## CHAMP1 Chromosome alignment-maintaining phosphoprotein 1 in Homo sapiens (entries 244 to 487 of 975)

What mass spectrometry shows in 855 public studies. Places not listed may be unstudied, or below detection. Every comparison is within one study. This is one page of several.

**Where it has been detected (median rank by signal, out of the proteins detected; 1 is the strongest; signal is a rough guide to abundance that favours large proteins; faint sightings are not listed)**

- PSN1 cells [no. 2500 of 8900 (1 study)]
- BT-474 cells [no. 2000 of 5800 (4 studies, 940 to 3500)]
- tumor pericytes [no. 2000 of 5600 (1 study)]
- Jurkat cells [no. 2200 of 6500 (14 studies, middle half 1500 to 2300)]
- A375R cells [no. 2000 of 5600 (1 study)]
- cortical organoids [no. 1900 of 4900 (3 studies, 1700 to 2300)]
- iPSC-derived cortical neurons [no. 2000 of 5500 (2 studies, 1900 to 2100)]
- articular chondrocytes [no. 2300 of 7200 (1 study)]
- MRC-5 cells (Homo sapiens with Simian adenovirus Y25 with Severe acute respiratory syndrome coronavirus 2) [no. 2100 of 5900 (1 study)]
- iPSC-derived cardioids [no. 1900 of 4600 (1 study)]
- chronic lymphocytic leukemia cells [no. 1700 of 3800 (3 studies, 1300 to 1900)]
- ALL-SIL cells [no. 1600 of 3300 (1 study)]
- iPSC-derived endothelial cells [no. 2300 of 6700 (1 study)]
- SCC13 cells [no. 1800 of 4400 (1 study)]
- OVCAR-8 cells [no. 2200 of 6300 (2 studies, 2200 to 2300)]
- RKO cells [no. 2100 of 5600 (8 studies, middle half 1800 to 2700)]
- A1847 cells [no. 1800 of 4400 (1 study)]
- iPSC-derived cardiomyocytes [no. 2200 of 6200 (5 studies, 1500 to 3600)]
- SU.86.86 cells [no. 2500 of 7900 (1 study)]
- Hs 578T cells [no. 2100 of 5600 (2 studies, 1900 to 2300)]
- iPS cells [no. 1600 of 3400 (5 studies, 860 to 1800)]
- brain microvascular endothelial cells [no. 2200 of 6300 (2 studies, 1600 to 2900)]
- BE(2)-C cells [no. 2100 of 5400 (2 studies, 1700 to 2400)]
- hematopoietic stem cells [no. 1700 of 3500 (1 study)]
- IMR-32 cells [no. 1600 of 3200 (1 study)]
- NB4 cells [no. 2000 of 4900 (2 studies, 1400 to 2500)]
- glioma stem cells [no. 2600 of 8500 (2 studies, 2400 to 2800)]
- cultured cancer cells [no. 2600 of 8300 (1 study)]
- CD3+ T cells [no. 1600 of 3100 (1 study)]
- MCF10A cells [no. 2300 of 6800 (6 studies, 1100 to 3300)]
- MDA-MB-231 cells [no. 2000 of 5200 (26 studies, middle half 1700 to 2900)]
- retinal pigment epithelium [no. 2400 of 7100 (1 study)]
- HaCaT cells [no. 2600 of 8400 (3 studies, 2500 to 2600)]
- MM.1S cells [no. 2100 of 5600 (8 studies, middle half 1100 to 2700)]
- K562 cells [no. 2400 of 6900 (16 studies, middle half 1800 to 3000)]
- midbrain organoids [no. 1900 of 4400 (2 studies, 1200 to 2600)]
- LPS141 cells [no. 2300 of 6600 (1 study)]
- nasal mucosa [no. 1800 of 4000 (1 study)]
- prostate cancer cells [no. 2600 of 8400 (2 studies, 2500 to 2800)]
- LN-229 cells [no. 1500 of 2900 (1 study)]
- H1792 cells [no. 1500 of 2900 (1 study)]
- CD34+ bone marrow cells [no. 1800 of 4100 (1 study)]
- frontal lobe [no. 1600 of 3000 (1 study)]
- peripheral blood leukemia cells [no. 2200 of 5600 (3 studies, 2000 to 2400)]
- EA.hy926 cells [no. 2600 of 7900 (2 studies, 1400 to 3800)]
- HFF-1 cells (Homo sapiens with Monkeypox virus) [no. 1600 of 3000 (1 study)]
- GSC456 glioblastoma stem cells [no. 2400 of 7000 (1 study)]
- prostate tumor orthograft (Homo sapiens with Mus musculus) [no. 1600 of 3000 (1 study)]
- peripheral blood AML blasts [no. 2200 of 5500 (1 study)]
- PNT1A cells [no. 2100 of 5300 (1 study)]
- MCF-7 cells [no. 2300 of 6400 (20 studies, middle half 1700 to 3400)]
- HCT116 cells [no. 2200 of 5700 (28 studies, middle half 1900 to 2500)]
- ARPE-19 cells [no. 2400 of 6600 (2 studies, 1600 to 3200)]
- ventricular zone [no. 1500 of 2600 (1 study)]
- LOUCY cells [no. 1800 of 3600 (1 study)]
- Caco-2 cells (Homo sapiens with Severe acute respiratory syndrome coronavirus 2) [no. 2100 of 5100 (4 studies, 1400 to 3000)]
- dentate gyrus [no. 2100 of 4900 (1 study)]
- EGI-1 cells [no. 2200 of 5800 (1 study)]
- HK-2 cells (Homo sapiens with Severe acute respiratory syndrome coronavirus 2) [no. 2000 of 4300 (1 study)]
- LM3 cells [no. 2200 of 5300 (1 study)]
- BJ-5ta cells [no. 2400 of 6400 (1 study)]
- cancer-associated fibroblasts [no. 2400 of 6700 (2 studies, 1900 to 3000)]
- iPSC-derived midbrain progenitor cells [no. 2400 of 6700 (1 study)]
- SK-MEL-239 cells [no. 2000 of 4700 (1 study)]
- kidney tubulointerstitium [no. 2500 of 6800 (1 study)]
- HepG2 cells [no. 2500 of 6700 (17 studies, middle half 2000 to 3000)]
- iPSC-derived cardiomyocyte differentiation culture [no. 2000 of 4400 (1 study)]
- THP-1 cells (Homo sapiens with Semliki Forest virus) [no. 2100 of 4900 (1 study)]
- LS1034 cells [no. 2700 of 7900 (1 study)]
- SK-OV-3 cells [no. 2000 of 4400 (2 studies, 1400 to 2600)]
- A549-ACE2 cells [no. 2300 of 5700 (2 studies, 1400 to 3100)]
- THP-1 macrophages [no. 2200 of 5500 (5 studies, 820 to 2900)]
- DAOY cells [no. 2500 of 7000 (1 study)]
- SW1463 cells [no. 2800 of 8600 (1 study)]
- OVSAHO cells [no. 2100 of 5000 (1 study)]
- MRC-5 cells [no. 2100 of 4700 (2 studies)]
- testis [no. 2300 of 5700 (1 study)]
- DLD-1 cells [no. 2000 of 4200 (8 studies, middle half 1600 to 2100)]
- SKOV3-IP1 cells [no. 2400 of 6300 (1 study)]
- pancreatic tumor [no. 2800 of 8200 (2 studies, 2400 to 3200)]
- GP2d cells [no. 2400 of 6200 (1 study)]
- SW480 cells [no. 2600 of 6900 (7 studies, 840 to 3900)]
- HPB-ALL cells [no. 1800 of 3200 (1 study)]
- SNU-387 cells [no. 2500 of 6300 (2 studies, 1100 to 3900)]
- trophectoderm-like cells [no. 2900 of 8600 (1 study)]
- SK-N-SH cells [no. 1800 of 3300 (1 study)]
- A549 cells [no. 2500 of 6500 (20 studies, middle half 2100 to 3000)]
- SK-MEL-2 cells [no. 2500 of 6600 (1 study)]
- synovial membrane [no. 2600 of 7000 (1 study)]
- KURAMOCHI cells [no. 2300 of 5100 (1 study)]
- SeAx cells [no. 1900 of 3500 (1 study)]
- iPSC-derived microglia [no. 2600 of 6700 (2 studies, 1300 to 3900)]
- BLM cells [no. 2800 of 7700 (1 study)]
- MD55A3 cells [no. 2800 of 7700 (1 study)]
- COR-L24 cells [no. 3000 of 8500 (1 study)]
- KM12 cells [no. 2400 of 5500 (2 studies, 2300 to 2500)]
- SUP-T1 cells [no. 1800 of 3100 (1 study)]
- NCI-H1975 cells [no. 2900 of 7900 (1 study)]
- proximal tubular epithelial cells [no. 2600 of 6400 (1 study)]
- pericytes (Homo sapiens with Severe acute respiratory syndrome coronavirus 2) [no. 2600 of 6500 (1 study)]
- dermal microvascular endothelial cells [no. 2700 of 6700 (2 studies, 1600 to 3700)]
- colorectal tumor [no. 2900 of 8000 (2 studies, 2200 to 3700)]
- P12-ICHIKAWA cells [no. 1900 of 3300 (1 study)]
- SK-N-SH cells (Homo sapiens with Japanese encephalitis virus) [no. 1900 of 3200 (1 study)]
- SK-N-SH cells (Homo sapiens with West Nile virus) [no. 1900 of 3200 (1 study)]
- OCI cells [no. 1700 of 2600 (1 study)]
- pancreatic duct-like organoids [no. 2400 of 5200 (2 studies, 1800 to 3000)]
- lung adenocarcinoma cells [no. 2800 of 7100 (2 studies, 560 to 5100)]
- AGS cells [no. 2400 of 5300 (3 studies, 2400 to 2700)]
- HUVEC [no. 2900 of 7500 (4 studies, 2500 to 3200)]
- melanoma [no. 2900 of 7300 (3 studies, 2200 to 3800)]
- colon organoids [no. 2900 of 7500 (1 study)]
- ovarian tumor [no. 2900 of 7300 (3 studies, 2400 to 3300)]
- A549 cells (Homo sapiens with Influenza A virus) [no. 2800 of 7100 (4 studies, 1400 to 3700)]
- monocytes [no. 2100 of 3900 (1 study)]
- HMC3 cells [no. 3000 of 8100 (2 studies, 2400 to 3700)]
- HCCLM3 cells [no. 2600 of 5800 (1 study)]
- SW48 cells [no. 2000 of 3400 (1 study)]
- AC16 cells [no. 2700 of 6500 (2 studies, 2200 to 3300)]
- A549 cells (Homo sapiens with Severe acute respiratory syndrome coronavirus 2) [no. 2600 of 6000 (2 studies, 2100 to 3200)]
- PC-3 cells [no. 2900 of 7200 (6 studies, 1900 to 3800)]
- myotubes [no. 2400 of 4800 (1 study)]
- astrocytes (Homo sapiens with Human immunodeficiency virus 1 with Severe acute respiratory syndrome coronavirus 2) [no. 2600 of 5600 (1 study)]
- Caco-2 cells [no. 2700 of 6000 (4 studies, 1700 to 3200)]
- OMM2.5 cells [no. 2000 of 3400 (1 study)]
- breast [no. 2800 of 6600 (2 studies, 1500 to 4100)]
- 451Lu cells [no. 2200 of 4000 (1 study)]
- T cells [no. 2300 of 4600 (4 studies, 1700 to 3500)]
- OKF6/TERT1 cells [no. 2200 of 4100 (1 study)]
- pericytes (Homo sapiens with Human immunodeficiency virus 1 with Severe acute respiratory syndrome coronavirus 2) [no. 2800 of 6500 (1 study)]
- KARPAS-45 cells [no. 2000 of 3400 (1 study)]
- NBL-S cells [no. 2200 of 3900 (1 study)]
- HUVEC-CS cells [no. 2700 of 5900 (1 study)]
- monocyte-derived macrophages [no. 2800 of 6200 (2 studies, 2000 to 3500)]
- RERF-LC-KJ cells [no. 2000 of 3300 (1 study)]
- CCRF-CEM cells [no. 2100 of 3600 (1 study)]
- brainstem organoids [no. 1900 of 3000 (1 study)]
- H460 cells [no. 2400 of 4800 (2 studies, 1700 to 3100)]
- mesenchymal stem cells [no. 2900 of 6900 (2 studies, 2500 to 3400)]
- brain [no. 2800 of 6300 (1 study)]
- HaCaT cells (Homo sapiens with Human alphaherpesvirus 1) [no. 2700 of 5800 (1 study)]
- HFF-1 cells [no. 2600 of 5400 (3 studies, 1800 to 2700)]
- astrocytes (Homo sapiens with Severe acute respiratory syndrome coronavirus 2) [no. 2700 of 5600 (1 study)]
- ES-2 cells [no. 2500 of 4800 (1 study)]
- T47D cells [no. 2700 of 5700 (4 studies, 940 to 3800)]
- lung [no. 3600 of 9800 (2 studies, 3300 to 3900)]
- JHOC-5 cells [no. 3000 of 6900 (2 studies)]
- HEL cells [no. 2700 of 5500 (1 study)]
- lung microvascular endothelial cells [no. 2500 of 4600 (1 study)]
- MOLT-16 cells [no. 2100 of 3400 (1 study)]
- HSB-2 cells [no. 2100 of 3300 (1 study)]
- mammary epithelial and breast cancer cell lines [no. 2400 of 4300 (1 study)]
- aortic smooth muscle cells [no. 2700 of 5300 (1 study)]
- CHME3 cells [no. 2300 of 3800 (1 study)]
- colon cancer cells [no. 2900 of 6100 (1 study)]
- PEER cells [no. 2100 of 3400 (1 study)]
- EBC-1 cells [no. 3100 of 7100 (1 study)]
- pericytes [no. 3000 of 6500 (1 study)]
- HEK293T cells (Homo sapiens with Severe acute respiratory syndrome coronavirus 2) [no. 2700 of 5200 (1 study)]
- KM12C cells [no. 3000 of 6800 (1 study)]
- KM12SM cells [no. 3000 of 6700 (1 study)]
- cerebellum [no. 2300 of 3900 (1 study)]
- anterior lens capsule [no. 2800 of 5500 (1 study)]
- skin-derived mast cells [no. 2400 of 4100 (1 study)]
- granulosa cells [no. 2800 of 5700 (1 study)]
- tonsil [no. 2600 of 5000 (1 study)]
- WM239A cells [no. 3200 of 7200 (1 study)]
- breast tumor [no. 2600 of 4700 (4 studies, 2100 to 2700)]
- KMS-34 cells [no. 2600 of 4700 (1 study)]
- CD8+ CAR-T cells [no. 3000 of 6400 (1 study)]
- VCaP cells [no. 3000 of 6300 (2 studies, 2700 to 3300)]
- colon [no. 2600 of 4800 (3 studies, 1500 to 3500)]
- brain endothelial cells [no. 3500 of 8500 (1 study)]
- ovarian carcinoma [no. 2500 of 4400 (1 study)]
- MUTZ-3 cells [no. 2500 of 4200 (1 study)]
- induced regulatory T cells [no. 2300 of 3500 (1 study)]
- Ewing sarcoma cells [no. 3300 of 7300 (1 study)]
- cardiac organoids [no. 2800 of 5200 (2 studies, 2700 to 2900)]
- liver sinusoidal endothelial cells [no. 3200 of 6800 (1 study)]
- fibroblasts (Homo sapiens with human cytomegalovirus) [no. 3100 of 6600 (1 study)]
- skin fibroblasts [no. 2700 of 4900 (4 studies, 2000 to 3400)]
- induced hepatocytes [no. 3000 of 5900 (1 study)]
- NLF cells [no. 2300 of 3600 (1 study)]
- A549 cells (Homo sapiens with Influenza B virus) [no. 2900 of 5300 (1 study)]
- aortic endothelial cells [no. 3600 of 8600 (1 study)]
- NCI-H2030 cells [no. 3000 of 5600 (2 studies, 2200 to 3800)]
- low-density neutrophils [no. 2300 of 3200 (1 study)]
- skin [no. 2600 of 4200 (4 studies, 2000 to 3600)]
- HFF-1 cells (Homo sapiens with Human betaherpesvirus 5) [no. 2800 of 5100 (1 study)]
- GAMG cells [no. 3300 of 7000 (2 studies, 2500 to 4200)]
- astrocytes [no. 3000 of 5600 (1 study)]
- dermal fibroblasts [no. 3100 of 5900 (3 studies, 2800 to 5800)]
- BT40 cells [no. 2700 of 4600 (1 study)]
- head and neck squamous cell carcinoma tumor [no. 3800 of 9200 (1 study)]
- U-87 MG cells [no. 3600 of 7900 (2 studies, 3100 to 4100)]
- CaOV3 cells [no. 2900 of 5000 (1 study)]
- low-grade serous ovarian carcinoma cell lines [no. 3000 of 5500 (1 study)]
- OV81.2 cells [no. 3500 of 7200 (1 study)]
- H441 cells [no. 3600 of 7600 (3 studies, 1200 to 3700)]
- NIH:OVCAR-3 cells [no. 2900 of 4900 (1 study)]
- valve interstitial cells [no. 3600 of 7600 (1 study)]
- liver endothelial cells [no. 3800 of 8400 (1 study)]
- lung endothelial cells [no. 3900 of 8500 (1 study)]
- kidney endothelial cells [no. 3900 of 8500 (1 study)]
- pancreatic neuroendocrine neoplasm [no. 3500 of 7000 (1 study)]
- Calu-3 cells [no. 3700 of 7400 (2 studies, 2800 to 4500)]
- endothelial colony forming cells [no. 3900 of 8300 (1 study)]
- SK-N-BE(2)-C cells [no. 2900 of 4700 (1 study)]
- Huh7 xenograft tumor (Homo sapiens with Mus musculus) [no. 2900 of 4400 (1 study)]
- glioblastoma cells [no. 3600 of 6800 (4 studies, 2200 to 5000)]
- iPSC-derived midbrain dopaminergic neurons [no. 3600 of 6800 (2 studies, 3400 to 3700)]
- A673 cells [no. 3300 of 5900 (2 studies, 3200 to 3500)]
- Calu-3 cells (Homo sapiens with Severe acute respiratory syndrome coronavirus 2) [no. 3700 of 7400 (3 studies, 3000 to 4600)]
- U251 cells [no. 3500 of 6600 (2 studies, 3500 to 3600)]
- cultured adipocytes [no. 3400 of 6000 (1 study)]
- craniopharyngioma [no. 3200 of 5300 (1 study)]
- OECM-1 cells [no. 3600 of 6700 (1 study)]
- LX-2 cells [no. 3700 of 7300 (2 studies, 2600 to 4900)]
- metastatic pancreatic ductal adenocarcinoma tumor [no. 3700 of 7000 (1 study)]
- blood outgrowth endothelial cells [no. 4000 of 8300 (1 study)]
- kidney [no. 3500 of 6400 (1 study)]
- MEG-01 cells [no. 3800 of 7300 (2 studies, 3700 to 3800)]
- cardiac endothelial cells [no. 4100 of 8400 (1 study)]
- A549-ACE2 cells (Homo sapiens with Severe acute respiratory syndrome coronavirus 2) [no. 3200 of 5200 (3 studies, 1400 to 3300)]
- A549-ACE2 cells (Homo sapiens with Severe acute respiratory syndrome-related coronavirus) [no. 3100 of 4800 (1 study)]
- kidney cortex [no. 3600 of 6200 (1 study)]
- liver [no. 3800 of 7000 (3 studies, 3000 to 3900)]
- LGG275 astrocytoma cells [no. 3300 of 5300 (1 study)]
- oral squamous cell carcinoma [no. 3100 of 4600 (1 study)]
- Capan-2 cells [no. 3200 of 4900 (1 study)]
- adrenal gland [no. 3900 of 6900 (2 studies, 3400 to 4400)]
- iPSC-derived astrocytes [no. 3900 of 6800 (4 studies, 2100 to 4400)]
- HPNE cells [no. 3400 of 4900 (1 study)]
- CD4+ CAR-T cells [no. 3400 of 5100 (1 study)]
- vertebra bone marrow [no. 3500 of 5400 (1 study)]
- umbilical vein endothelial cells [no. 3700 of 5900 (3 studies, 3400 to 4000)]
- cholangiocytes [no. 4300 of 7500 (1 study)]
- SCaBER cells [no. 3600 of 5400 (1 study)]
- VL-17A cells [no. 3900 of 6100 (1 study)]
- lung tumor [no. 4100 of 6800 (2 studies, 4100 to 4200)]
- NCI-H292 cells [no. 3900 of 6000 (1 study)]
- colon goblet cells [no. 4100 of 6800 (1 study)]
- H1299 cells [no. 4400 of 7500 (2 studies, 3800 to 4900)]
- pelvis bone marrow [no. 3700 of 5500 (1 study)]